== Crystallin zeta like 1 (CRYZL1) in Macaca fascicularis ==

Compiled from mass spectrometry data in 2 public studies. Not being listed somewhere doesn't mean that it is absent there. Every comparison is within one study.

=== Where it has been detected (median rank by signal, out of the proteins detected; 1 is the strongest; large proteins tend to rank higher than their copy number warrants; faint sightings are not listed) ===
• cerebral cortex: rank 2700 of 5300 (1 study)
• spinal cord: rank 3200 of 5200 (1 study)

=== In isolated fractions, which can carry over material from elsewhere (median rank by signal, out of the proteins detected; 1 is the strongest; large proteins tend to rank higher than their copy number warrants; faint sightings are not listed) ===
• cerebral cortex, synaptosomes: rank 1100 of 7900 (1 study)